**Myo5b Unconventional myosin-Vb in Mus musculus [P21271]**

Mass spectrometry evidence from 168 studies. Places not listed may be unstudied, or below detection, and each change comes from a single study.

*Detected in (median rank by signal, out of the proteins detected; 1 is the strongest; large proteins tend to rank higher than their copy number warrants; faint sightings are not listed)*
- colon epithelium (Mus musculus with Citrobacter rodentium)  no. 150 of 6300 (1 study)
- mini-oocytes  no. 250 of 6000 (1 study)
- full-grown oocytes  no. 340 of 3200 (2 studies, 300 to 380)
- germinal vesicle oocytes  no. 450 of 3800 (2 studies, 300 to 610)
- MII oocytes  no. 540 of 5200 (3 studies, 310 to 910)
- 1-cell embryo  no. 340 of 2000 (2 studies, 310 to 370)
- metaphase II oocytes  no. 320 of 1600 (1 study)
- 2-cell embryo  no. 340 of 1800 (2 studies, 340 to 350)
- late 1-cell embryo  no. 660 of 5200 (2 studies, 600 to 710)
- late 2-cell embryo  no. 660 of 5200 (2 studies, 620 to 690)
- colon epithelial cells  no. 650 of 4700 (5 studies, 160 to 3200)
- oocytes  no. 460 of 2000 (7 studies, 130 to 1600)
- fetal liver HSPCs  no. 640 of 3800 (1 study)
- lung fibroblasts  no. 920 of 7100 (1 study)
- alveolar type 2 cells  no. 680 of 3700 (1 study)
- ileum  no. 880 of 6100 (1 study)
- distal colon  no. 890 of 6000 (1 study)
- 8-cell embryo  no. 510 of 1900 (4 studies, 400 to 700)
- 4-cell embryo  no. 490 of 1700 (4 studies, 370 to 690)
- gastric epithelial cells  no. 810 of 4400 (1 study)
- proximal colon  no. 1000 of 5900 (1 study)
- intestinal epithelial cells  no. 1300 of 7300 (1 study)
- cortical GFP-negative cells  no. 1100 of 3900 (2 studies, 1000 to 1100)
- podocytes  no. 1000 of 3500 (1 study)
- Hepa 1-6 cells  no. 1600 of 7800 (1 study)
- morula  no. 900 of 2400 (4 studies, 720 to 2100)
- intestinal crypt (Paneth cell-enriched)  no. 580 of 1000 (1 study)
- colon (Mus musculus with Citrobacter rodentium)  no. 1300 of 4700 (1 study)
- pancreas  no. 1600 of 7400 (2 studies, 1300 to 1900)
- oocytes and preimplantation embryos  no. 980 of 2600 (1 study)
- intestinal crypts  no. 1200 of 3800 (2 studies, 470 to 1900)
- NCU10K cells  no. 1200 of 3600 (1 study)
- kidney tubules  no. 1600 of 6100 (2 studies, 1500 to 1700)
- glomeruli  no. 2100 of 9700 (1 study)
- intestinal organoids  no. 1500 of 4600 (3 studies, 840 to 1800)
- colonic mucus  no. 880 of 1500 (1 study)
- colon  no. 1900 of 6100 (6 studies, 810 to 3900)
- urine  no. 1100 of 2000 (1 study)
- Paneth cells (Mus musculus with Salmonella enterica)  no. 1700 of 4600 (1 study)
- Paneth cells  no. 1700 of 4600 (1 study)
- kidney  no. 1900 of 5500 (20 studies, middle half 1300 to 2200)
- cecum  no. 1600 of 4200 (1 study)
- intestine  no. 2200 of 7600 (3 studies, 1200 to 2500)
- small intestine  no. 2000 of 6000 (2 studies, 2000 to 2100)
- sperm  no. 1900 of 4600 (2 studies, 730 to 3100)
- MH22a cells  no. 2300 of 6300 (1 study)
- blastocyst  no. 1900 of 4400 (3 studies, 1200 to 2800)
- diaphragm  no. 2300 of 6100 (1 study)
- IMG microglial cells  no. 2700 of 8100 (1 study)
- pancreatic cancer cells  no. 2500 of 7100 (1 study)
- jejunum  no. 2200 of 5400 (3 studies, 1400 to 3100)
- small intestine epithelium  no. 2000 of 4200 (2 studies, 1000 to 2900)
- iKras PDAC cells  no. 2200 of 5100 (1 study)
- lens fiber cells  no. 1500 of 2300 (1 study)
- primary neurons  no. 3200 of 9200 (1 study)
- glomerulus  no. 2200 of 4200 (3 studies, 1800 to 2300)
- testis  no. 2800 of 7200 (5 studies, 1100 to 4100)
- lung  no. 2700 of 6300 (14 studies, middle half 1900 to 3400)
- liver  no. 2700 of 6000 (24 studies, middle half 2400 to 3400)
- stomach  no. 3200 of 7700 (3 studies, 2800 to 4500)
- AML12 cells  no. 2300 of 3700 (1 study)
- large intestine  no. 3200 of 7300 (1 study)
- small cell lung cancer cells  no. 2900 of 5700 (1 study)
- pancreatic islets  no. 3700 of 8500 (2 studies, 3500 to 3900)
- hippocampus  no. 3700 of 7700 (3 studies, 2200 to 4700)
- hippocampal neurons  no. 3800 of 8000 (1 study)
- hepatocytes  no. 3700 of 7700 (2 studies, 2500 to 5000)
- sublingual gland  no. 2700 of 3900 (1 study)
- submandibular gland  no. 2700 of 3900 (1 study)
- mIMCD3 cells  no. 3300 of 5400 (1 study)
- brain  no. 3900 of 7700 (4 studies, 3300 to 5100)
- microglia  no. 3100 of 4700 (2 studies, 2200 to 4000)
- pancreatic cancer organoids  no. 3400 of 5100 (1 study)
- kidney glomerulus  no. 4800 of 8800 (1 study)
- heart  no. 4100 of 6000 (1 study)
- hypothalamus  no. 4300 of 6300 (1 study)
- forebrain  no. 4900 of 7600 (1 study)
- cerebral cortex  no. 5500 of 8600 (1 study)

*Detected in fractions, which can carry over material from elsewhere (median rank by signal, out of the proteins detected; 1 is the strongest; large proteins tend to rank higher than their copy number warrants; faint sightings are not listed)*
- RAW264.7 cells, exosomes  no. 42 of 790 (1 study)
- kidney, integral membranes  no. 340 of 1700 (1 study)
- striatum, synaptic membranes  no. 500 of 3000 (1 study)
- intestinal organoids, mitochondria  no. 630 of 2700 (1 study)
- cerebellum, synaptic membranes  no. 710 of 3000 (1 study)
- primary hepatocytes, culture medium  no. 760 of 2900 (1 study)
- striatum, synaptosomes  no. 1300 of 7800 (1 study)
- brain, extracellular vesicles  no. 980 of 3700 (1 study)
- lung, extracellular vesicles  no. 1100 of 3600 (1 study)
- lung, nuclear extract  no. 2100 of 7400 (1 study)
- bone marrow, membranes  no. 2700 of 8900 (1 study)

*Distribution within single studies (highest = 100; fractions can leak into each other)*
- germinal vesicle oocytes 100, metaphase II oocytes 94, 2-cell embryo 73, 1-cell embryo 70, down to blastocyst 7
- podocytes 100, mesangial cells 16, glomerular endothelial cells 12
- kidney 100, liver 38, brain 24
- MII oocytes 100, late 1-cell embryo 87, late 2-cell embryo 85, 8-cell embryo 76, down to blastocyst 26
- small intestine 100, lung 68, kidney 65, stomach 59, down to brain 19
- septum 100, olfactory bulb 36, hippocampus 36, striatum 28, down to tectum 24
- fractions of 4T1 cells: motile vesicles 100, 2800 g pellet 72, large extracellular vesicles 66, blebbisomes 24, down to small extracellular vesicles 20

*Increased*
- single pre-implantation mouse embryos; mTOR inhibitor (5 days) vs normal E4.5: 1.8x (n=4)
- membrane fraction of bone marrow cells from INR leukemic mice cultured ex vivo; methyl beta-cyclodextrin (6 h) vs vehicle: 2.1x (n=3)
- brain of C57BL/6J mice; 4 weeks vs 1 week of age: 6.9x (n=9)
- cultured Kras-driven mouse cancer cells (PMXS vector control line); 24 h starvation vs untreated: 1.3x (n=3)
- isolated colonic epithelial cells of mice; epithelial Dhps deletion vs floxed control, both infected with Citrobacter rodentium: 1.6x (n=3)
- immortalized adult-derived mouse microglial (IMG) cells; Kdm5b knockout pool vs wild type, both with 50 mM ethanol for 24 h: 2.2x (n=3)
- cytoplasmic fraction of livers from 3-month-old C57BL/6 mice; hepatocyte-specific Atg7 knockout vs control: 2x
- cytoplasmic fraction of livers from 3-month-old C57BL/6 mice; hepatocyte Atg7 knockout with p62 S351A vs control: 2.2x
- oocytes isolated from mouse ovaries; postnatal day 5 vs day 2: 6.4x (n=6)
- back skin of adult mice; imiquimod with vehicle gel vs vehicle gel only: 1.7x (n=6)
- sorted male germ cells from mouse testis; zygotene vs leptotene spermatocytes: 4.6x (n=3)
- testis of six-week-old male C57 mice; NHWD870 (4 mg/kg, 3 weeks) vs untreated: 1.3x (n=3)

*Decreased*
- blastocysts from C57BL/6J female x PWK/PhJ male mice, cultured in vitro from 8-cell embryos vs full-grown oocytes of C57BL/6J female mice; blastocyst vs full-grown oocyte: 9.1x (n=2)
- single pre-implantation mouse embryos; FOXO inhibitor vs none, both under mTOR inhibitor for 5 days: 2.1x (n=4)
- kidney of adult mice; unilateral ureteral obstruction vs sham operation: 1.7x (n=5)
- cytoplasmic fraction of livers from 3-month-old C57BL/6 mice; p62 T352A knock-in vs p62 wild type, both with hepatocyte Atg7 knockout: 1.9x
- lung tissue of mice; bleomycin vs saline, in Vcan heterozygous mice: 1.8x (n=3)
- lung of adult C57BL/6J mice; bleomycin (21 days) vs PBS, in wild type: 1.3x (n=3)
- mouse MH22a hepatoma cells; tirapazamine-resistant subline (kept in 5 µM tirapazamine) vs parental line: 1.8x (n=3)
- mouse oocytes and pre-implantation embryos, zona pellucida removed; morula vs 8-cell embryo: 3.5x (n=2)
- sorted male germ cells from mouse testis; early pachytene vs zygotene spermatocytes: 3.2x (n=3)
- testes of adult mice; Mov10l1 conditional knockout vs littermate control: 2.3x (n=5)

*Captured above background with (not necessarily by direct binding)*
- anti-GR chromatin pull-downs from liver of mice on a high-fat diet vs anti-IgG chromatin pull-downs from liver of mice on a high-fat diet; GR ChIP vs IgG ChIP, high-fat diet: 8.4x (n=3)

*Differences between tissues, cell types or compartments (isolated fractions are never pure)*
- extracellular vesicles from mouse 4T1 breast cancer cells; MoVes vs small EVs: 5.6x higher (n=3)
- Mus musculus; GFP-positive interneurons vs GFP-negative cells, both sham: 4.2x higher (n=6)
- Mus musculus; cTECs vs mTECs: 1.6x lower (n=3)
- Mus musculus; kidney vs brain: 4.1x higher (n=2)
- Mus musculus; kidney vs brain: 4x higher (n=2)
- Mus musculus nuclear extract; kidney vs liver, ZT4: 3.3x higher (n=3)
- Mus musculus nuclear extract; kidney vs liver, ZT7: 3.6x higher (n=3)
- Mus musculus nuclear extract; kidney vs liver, ZT10: 5.3x higher (n=3)
- Mus musculus; liver vs brain: 1.6x higher (n=2)
- Mus musculus; liver vs brain: 1.5x higher (n=2)
- Mus musculus nuclear extract; lung vs liver, ZT7: 2.9x higher (n=3)
- Mus musculus nuclear extract; lung vs liver, ZT10: 4.1x higher (n=3)
- Mus musculus; podocytes vs endothelial cells: 8x higher (n=5)
- Mus musculus T-cell blasts; TIS vs parental cell lysate: 6.5x higher (n=3)
- Mus musculus T-cell blasts; exosomes vs parental cell lysate: 28x higher (n=3)
- Mus musculus T-cell blasts; TIS vs parental cell lysate: 14x higher (n=3)

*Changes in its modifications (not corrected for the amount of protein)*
- T1285 phosphorylation (P21271): quiescent primary lung fibroblasts from mice, grown to confluence in culture; 450 mOsm/l medium vs 350 mOsm/l control, both at 37 °C: 1.3x higher (n=2)
- Y1034 phosphotyrosine (P21271): mouse NMuMG mammary epithelial cells stably expressing the indicated construct; Fgfr2 lacking exon 18 vs full-length Fgfr2: quantified only in Fgfr2-dE18 (n=3)
- Y1110 phosphotyrosine (P21271): mouse NMuMG mammary epithelial cells stably expressing the indicated construct; Fgfr2 lacking exon 18 vs full-length Fgfr2: 3.5x higher (n=3)
- Y388 phosphotyrosine (P21271): mouse NMuMG mammary epithelial cells stably expressing the indicated construct; Fgfr2 lacking exon 18 vs full-length Fgfr2: 1.8x higher (n=3)